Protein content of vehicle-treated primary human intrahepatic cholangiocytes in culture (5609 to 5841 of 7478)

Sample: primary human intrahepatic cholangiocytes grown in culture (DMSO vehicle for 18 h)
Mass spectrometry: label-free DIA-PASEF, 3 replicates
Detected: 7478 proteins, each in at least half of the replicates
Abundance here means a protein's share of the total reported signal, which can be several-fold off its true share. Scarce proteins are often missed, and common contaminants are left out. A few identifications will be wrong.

5609. MEAF6 Chromatin modification-related protein MEAF6  9.7 ppm
5610. HSDL1 Inactive hydroxysteroid dehydrogenase-like protein 1  9.7 ppm
5611. SIDT2 SID1 transmembrane family member 2  9.7 ppm
5612. ATN1 Atrophin-1  9.7 ppm
5613. FBLN1 Fibulin-1  9.7 ppm
5614. MIS12 Protein MIS12 homolog  9.7 ppm
5615. VTI1A Vesicle transport through interaction with t-SNAREs homolog 1A  9.7 ppm
5616. ARHGAP31 Rho GTPase-activating protein 31  9.7 ppm
5617. PPP1R3D Protein phosphatase 1 regulatory subunit 3D  9.7 ppm
5618. NSMCE1 Non-structural maintenance of chromosomes element 1 homolog  9.7 ppm
5619. EVI5L EVI5-like protein  9.7 ppm
5620. IL10RB Interleukin-10 receptor subunit beta  9.7 ppm
5621. ZCCHC24 Zinc finger CCHC domain-containing protein 24  9.7 ppm
5622. TAF6 Transcription initiation factor TFIID subunit 6  9.7 ppm
5623. ISG20L2 Interferon-stimulated 20 kDa exonuclease-like 2  9.7 ppm
5624. ZC3H13 Zinc finger CCCH domain-containing protein 13  9.7 ppm
5625. TNRC6B Trinucleotide repeat-containing gene 6B protein  9.7 ppm
5626. RALGAPA1 Ral GTPase-activating protein subunit alpha-1  9.7 ppm
5627. RNF149 E3 ubiquitin-protein ligase RNF149  9.7 ppm
5628. SMARCAD1 SWI/SNF-related matrix-associated actin-dependent regulator of chromatin subfamily A containing DEAD/H box 1  9.6 ppm
5629. PEX1 Peroxisomal ATPase PEX1  9.6 ppm
5630. TCEAL4 Transcription elongation factor A protein-like 4  9.6 ppm
5631. NMRAL1 NmrA-like family domain-containing protein 1  9.6 ppm
5632. ATG2A Autophagy-related protein 2 homolog A  9.6 ppm
5633. AMOTL2 Angiomotin-like protein 2  9.6 ppm
5634. MARF1 Meiosis regulator and mRNA stability factor 1  9.6 ppm
5635. TMEM39A Transmembrane protein 39A  9.6 ppm
5636. SUOX Sulfite oxidase, mitochondrial  9.6 ppm
5637. YTHDC1 YTH domain-containing protein 1  9.6 ppm
5638. MSH3 DNA mismatch repair protein Msh3  9.6 ppm
5639. PDK1 [Pyruvate dehydrogenase (acetyl-transferring)] kinase isozyme 1, mitochondrial  9.6 ppm
5640. ARID1B AT-rich interactive domain-containing protein 1B  9.6 ppm
5641. PLXNA2 Plexin-A2  9.5 ppm
5642. C1orf52 UPF0690 protein C1orf52  9.5 ppm
5643. RRN3 RNA polymerase I-specific transcription initiation factor RRN3  9.5 ppm
5644. KIF21A Kinesin-like protein KIF21A  9.5 ppm
5645. NKAP NF-kappa-B-activating protein  9.5 ppm
5646. RETREG2 Reticulophagy regulator 2  9.5 ppm
5647. OTUD7B OTU domain-containing protein 7B  9.5 ppm
5648. GOLT1B Vesicle transport protein GOT1B  9.5 ppm
5649. C6orf47 Uncharacterized protein C6orf47  9.5 ppm
5650. TBC1D1 TBC1 domain family member 1  9.5 ppm
5651. BLTP1 Bridge-like lipid transfer protein family member 1  9.5 ppm
5652. RALGAPB Ral GTPase-activating protein subunit beta  9.5 ppm
5653. ATRAID All-trans retinoic acid-induced differentiation factor  9.5 ppm
5654. METTL16 RNA N(6)-adenosine-methyltransferase METTL16  9.5 ppm
5655. TAF10 Transcription initiation factor TFIID subunit 10  9.5 ppm
5656. TRPT1 tRNA 2'-phosphotransferase 1  9.5 ppm
5657. SAAL1 Protein SAAL1  9.5 ppm
5658. FDX2 Ferredoxin-2, mitochondrial  9.5 ppm
5659. H1-1 Histone H1.1  9.4 ppm
5660. SAMD4A Protein Smaug homolog 1  9.4 ppm
5661. MPV17 Mitochondrial inner membrane protein Mpv17  9.4 ppm
5662. ALS2 Alsin  9.4 ppm
5663. AKAP1 A-kinase anchor protein 1, mitochondrial  9.4 ppm
5664. DIRAS3 GTP-binding protein Di-Ras3  9.4 ppm
5665. TRMT11 tRNA (guanine(10)-N(2))-methyltransferase TRMT11  9.4 ppm
5666. DUSP1 Dual specificity protein phosphatase 1  9.4 ppm
5667. PLAAT3 Phospholipase A and acyltransferase 3  9.4 ppm
5668. PHLDA1 Pleckstrin homology-like domain family A member 1  9.4 ppm
5669. URGCP Up-regulator of cell proliferation  9.4 ppm
5670. R3HDM4 R3H domain-containing protein 4  9.4 ppm
5671. SIRT3 NAD-dependent protein deacetylase sirtuin-3, mitochondrial  9.4 ppm
5672. FBXW5 F-box/WD repeat-containing protein 5  9.4 ppm
5673. PTPRG Receptor-type tyrosine-protein phosphatase gamma  9.4 ppm
5674. NHEJ1 Non-homologous end-joining factor 1  9.4 ppm
5675. WDR45B WD repeat domain phosphoinositide-interacting protein 3  9.4 ppm
5676. DNAJA4 DnaJ homolog subfamily A member 4  9.4 ppm
5677. IRAK1 Interleukin-1 receptor-associated kinase 1  9.4 ppm
5678. CDK8 Cyclin-dependent kinase 8  9.4 ppm
5679. KCTD9 BTB/POZ domain-containing protein KCTD9  9.4 ppm
5680. WRN Bifunctional 3'-5' exonuclease/ATP-dependent helicase WRN  9.4 ppm
5681. ABCB10 ATP-binding cassette sub-family B member 10, mitochondrial  9.3 ppm
5682. FUT11 GDP-fucose protein O-fucosyltransferase 4  9.3 ppm
5683. CYSTM1 Cysteine-rich and transmembrane domain-containing protein 1  9.3 ppm
5684. EEF1AKMT1 EEF1A lysine methyltransferase 1  9.3 ppm
5685. SLC9A6 Sodium/hydrogen exchanger 6  9.3 ppm
5686. ANKRD13D Ankyrin repeat domain-containing protein 13D  9.3 ppm
5687. LIMCH1 LIM and calponin homology domains-containing protein 1  9.3 ppm
5688. TBPL1 TATA box-binding protein-like 1  9.3 ppm
5689. MAP4K3 Mitogen-activated protein kinase kinase kinase kinase 3  9.3 ppm
5690. RNF11 RING finger protein 11  9.3 ppm
5691. RAB43 Ras-related protein Rab-43  9.3 ppm
5692. GATAD2B Transcriptional repressor p66-beta  9.3 ppm
5693. COL14A1 Collagen alpha-1(XIV) chain  9.3 ppm
5694. FOXO3 Forkhead box protein O3  9.3 ppm
5695. RBM33 RNA-binding protein 33  9.3 ppm
5696. FGGY FGGY carbohydrate kinase domain-containing protein  9.3 ppm
5697. GON7 EKC/KEOPS complex subunit GON7  9.2 ppm
5698. NPR2 Atrial natriuretic peptide receptor 2  9.2 ppm
5699. ZNF320 Zinc finger protein 320  9.2 ppm
5700. OSCP1 Protein OSCP1  9.2 ppm
5701. KIF3B Kinesin-like protein KIF3B  9.2 ppm
5702. COMMD2 COMM domain-containing protein 2  9.2 ppm
5703. GINS3 DNA replication complex GINS protein PSF3  9.2 ppm
5704. BTRC F-box/WD repeat-containing protein 1A  9.2 ppm
5705. GINM1 Glycoprotein integral membrane protein 1  9.2 ppm
5706. CMIP C-Maf-inducing protein  9.2 ppm
5707. NSL1 Kinetochore-associated protein NSL1 homolog  9.2 ppm
5708. PHAF1 Phagosome assembly factor 1  9.2 ppm
5709. ALG12 Dol-P-Man:Man(7)GlcNAc(2)-PP-Dol alpha-1,6-mannosyltransferase  9.2 ppm
5710. CDS2 Phosphatidate cytidylyltransferase 2  9.2 ppm
5711. ENTPD4 Ectonucleoside triphosphate diphosphohydrolase 4  9.2 ppm
5712. PRPF39 Pre-mRNA-processing factor 39  9.2 ppm
5713. AKR1C3 Aldo-keto reductase family 1 member C3  9.2 ppm
5714. BOK Bcl-2-related ovarian killer protein  9.2 ppm
5715. NPRL3 GATOR1 complex protein NPRL3  9.2 ppm
5716. ZC2HC1A Zinc finger C2HC domain-containing protein 1A  9.2 ppm
5717. SLC7A6OS Probable RNA polymerase II nuclear localization protein SLC7A6OS  9.2 ppm
5718. DGKE Diacylglycerol kinase epsilon  9.1 ppm
5719. DPP8 Dipeptidyl peptidase 8  9.1 ppm
5720. RB1CC1 RB1-inducible coiled-coil protein 1  9.1 ppm
5721. RAMAC RNA guanine-N7 methyltransferase activating subunit  9.1 ppm
5722. TAF9 Transcription initiation factor TFIID subunit 9  9.1 ppm
5723. SLC16A7 Monocarboxylate transporter 2  9.1 ppm
5724. MED25 Mediator of RNA polymerase II transcription subunit 25  9.1 ppm
5725. AP5S1 AP-5 complex subunit sigma-1  9.1 ppm
5726. BCL2L12 Bcl-2-like protein 12  9.1 ppm
5727. CD40 Tumor necrosis factor receptor superfamily member 5  9.1 ppm
5728. ARK2N Protein ARK2N  9.1 ppm
5729. DCAF11 DDB1- and CUL4-associated factor 11  9.1 ppm
5730. PLEKHM1 Pleckstrin homology domain-containing family M member 1  9.1 ppm
5731. GORASP1 Golgi reassembly-stacking protein 1  9 ppm
5732. BLOC1S5 Biogenesis of lysosome-related organelles complex 1 subunit 5  9 ppm
5733. USP28 Ubiquitin carboxyl-terminal hydrolase 28  9 ppm
5734. WASHC2C WASH complex subunit 2C  9 ppm
5735. BOLA1 BolA-like protein 1  9 ppm
5736. CCNT1 Cyclin-T1  9 ppm
5737. NFX1 Transcriptional repressor NF-X1  9 ppm
5738. SDE2 Splicing regulator SDE2  9 ppm
5739. GTF2H1 General transcription factor IIH subunit 1  9 ppm
5740. POLR3E DNA-directed RNA polymerase III subunit RPC5  9 ppm
5741. SYNJ1 Synaptojanin-1  9 ppm
5742. HNMT Histamine N-methyltransferase  9 ppm
5743. KIF20B Kinesin-like protein KIF20B  9 ppm
5744. CCNB1 G2/mitotic-specific cyclin-B1  9 ppm
5745. GTPBP2 GTP-binding protein 2  9 ppm
5746. CARNMT1 Carnosine N-methyltransferase  8.9 ppm
5747. ZNF579 Zinc finger protein 579  8.9 ppm
5748. KTI12 Protein KTI12 homolog  8.9 ppm
5749. EPB41 Protein 4.1  8.9 ppm
5750. KATNB1 Katanin p80 WD40 repeat-containing subunit B1  8.9 ppm
5751. ARID2 AT-rich interactive domain-containing protein 2  8.9 ppm
5752. METTL14 N(6)-adenosine-methyltransferase non-catalytic subunit METTL14  8.9 ppm
5753. ISCA1 Iron-sulfur cluster assembly 1 homolog, mitochondrial  8.9 ppm
5754. BRD7 Bromodomain-containing protein 7  8.9 ppm
5755. OR6C74 Olfactory receptor 6C74  8.9 ppm
5756. ABHD6 Monoacylglycerol lipase ABHD6  8.9 ppm
5757. RNF220 E3 ubiquitin-protein ligase RNF220  8.9 ppm
5758. ALKBH6 Probable RNA/DNA demethylase ALKBH6  8.9 ppm
5759. KXD1 KxDL motif-containing protein 1  8.9 ppm
5760. CNOT6L CCR4-NOT transcription complex subunit 6-like  8.9 ppm
5761. SAP130 Histone deacetylase complex subunit SAP130  8.9 ppm
5762. RHPN2 Rhophilin-2  8.9 ppm
5763. CCDC97 Coiled-coil domain-containing protein 97  8.8 ppm
5764. CLEC2B C-type lectin domain family 2 member B  8.8 ppm
5765. C14orf119 Uncharacterized protein C14orf119  8.8 ppm
5766. EP300 Histone acetyltransferase p300  8.8 ppm
5767. POLR2M DNA-directed RNA polymerase II subunit GRINL1A  8.8 ppm
5768. TNFRSF21 Tumor necrosis factor receptor superfamily member 21  8.8 ppm
5769. TMPPE Transmembrane protein with metallophosphoesterase domain  8.8 ppm
5770. C1S Complement C1s subcomponent  8.8 ppm
5771. EPHA4 Ephrin type-A receptor 4  8.8 ppm
5772. MRAS Ras-related protein M-Ras  8.8 ppm, found in 2 of 3
5773. MET Hepatocyte growth factor receptor  8.8 ppm
5774. SLC4A4 Electrogenic sodium bicarbonate cotransporter 1  8.8 ppm
5775. MRM1 rRNA methyltransferase 1, mitochondrial  8.8 ppm
5776. DCAF1 DDB1- and CUL4-associated factor 1  8.8 ppm
5777. FGFR1 Fibroblast growth factor receptor 1  8.8 ppm
5778. IFT172 Intraflagellar transport protein 172 homolog  8.8 ppm
5779. ICMT Protein-S-isoprenylcysteine O-methyltransferase  8.8 ppm
5780. CPTP Ceramide-1-phosphate transfer protein  8.8 ppm
5781. NBEAL2 Neurobeachin-like protein 2  8.8 ppm
5782. SDCCAG8 Serologically defined colon cancer antigen 8  8.8 ppm
5783. POLR3K DNA-directed RNA polymerase III subunit RPC10  8.8 ppm
5784. CREG1 Protein CREG1  8.8 ppm
5785. GTPBP8 GTP-binding protein 8  8.8 ppm
5786. MOB2 MOB kinase activator 2  8.8 ppm
5787. HIGD1A HIG1 domain family member 1A, mitochondrial  8.7 ppm
5788. CNN1 Calponin-1  8.7 ppm
5789. ELL RNA polymerase II elongation factor ELL  8.7 ppm
5790. WDR81 WD repeat-containing protein 81  8.7 ppm
5791. PTPMT1 Phosphatidylglycerophosphatase and protein-tyrosine phosphatase 1  8.7 ppm
5792. TNFRSF12A Tumor necrosis factor receptor superfamily member 12A  8.7 ppm
5793. ACYP2 Acylphosphatase-2  8.7 ppm
5794. PLIN2 Perilipin-2  8.6 ppm
5795. MRPL32 Large ribosomal subunit protein bL32m  8.6 ppm
5796. ALKBH8 tRNA (carboxymethyluridine(34)-5-O)-methyltransferase ALKBH8  8.6 ppm
5797. ZNF106 Zinc finger protein 106  8.6 ppm
5798. DMXL1 DmX-like protein 1  8.6 ppm
5799. PRMT9 Protein arginine N-methyltransferase 9  8.6 ppm
5800. FCSK L-fucose kinase  8.6 ppm
5801. MMTAG2 Multiple myeloma tumor-associated protein 2  8.6 ppm
5802. ARMH3 Armadillo-like helical domain-containing protein 3  8.6 ppm
5803. ZMAT3 Zinc finger matrin-type protein 3  8.6 ppm
5804. SRCAP Helicase SRCAP  8.6 ppm
5805. FRMD4A FERM domain-containing protein 4A  8.6 ppm
5806. STEAP2 Metalloreductase STEAP2  8.6 ppm
5807. CUTC Copper homeostasis protein cutC homolog  8.6 ppm
5808. IFNGR1 Interferon gamma receptor 1  8.6 ppm
5809. RPIA Ribose-5-phosphate isomerase  8.6 ppm
5810. RSPRY1 RING finger and SPRY domain-containing protein 1  8.6 ppm
5811. WAC WW domain-containing adapter protein with coiled-coil  8.6 ppm
5812. PUS7L Pseudouridylate synthase PUS7L  8.6 ppm
5813. TFDP1 Transcription factor Dp-1  8.6 ppm
5814. FAM83D Protein FAM83D  8.6 ppm
5815. ZNF800 Zinc finger protein 800  8.5 ppm
5816. MEF2D Myocyte-specific enhancer factor 2D  8.5 ppm
5817. TRPC4AP Short transient receptor potential channel 4-associated protein  8.5 ppm
5818. UBTD1 Ubiquitin domain-containing protein 1  8.5 ppm
5819. CCDC186 Coiled-coil domain-containing protein 186  8.5 ppm
5820. PEX6 Peroxisomal ATPase PEX6  8.5 ppm
5821. DYNC2H1 Cytoplasmic dynein 2 heavy chain 1  8.5 ppm
5822. SLC15A4 Solute carrier family 15 member 4  8.5 ppm
5823. NAF1 H/ACA ribonucleoprotein complex non-core subunit NAF1  8.5 ppm
5824. RCAN1 Calcipressin-1  8.5 ppm
5825. PPCDC Phosphopantothenoylcysteine decarboxylase  8.5 ppm
5826. PPIL2 RING-type E3 ubiquitin-protein ligase PPIL2  8.5 ppm
5827. MED22 Mediator of RNA polymerase II transcription subunit 22  8.5 ppm
5828. NFKBIE NF-kappa-B inhibitor epsilon  8.5 ppm
5829. SERF2 Small EDRK-rich factor 2  8.5 ppm
5830. SPIRE1 Protein spire homolog 1  8.5 ppm
5831. CNIH1 Protein cornichon homolog 1  8.5 ppm
5832. KDM5C Lysine-specific demethylase 5C  8.5 ppm
5833. GTF2H5 General transcription factor IIH subunit 5  8.5 ppm
5834. RASSF8 Ras association domain-containing protein 8  8.5 ppm
5835. GXYLT1 Glucoside xylosyltransferase 1  8.5 ppm
5836. BMP1 Bone morphogenetic protein 1  8.4 ppm
5837. ALKBH4 Alpha-ketoglutarate-dependent dioxygenase alkB homolog 4  8.4 ppm
5838. CEP85 Centrosomal protein of 85 kDa  8.4 ppm
5839. APTX Aprataxin  8.4 ppm
5840. ZMYM3 Zinc finger MYM-type protein 3  8.4 ppm
5841. ANAPC16 Anaphase-promoting complex subunit 16  8.4 ppm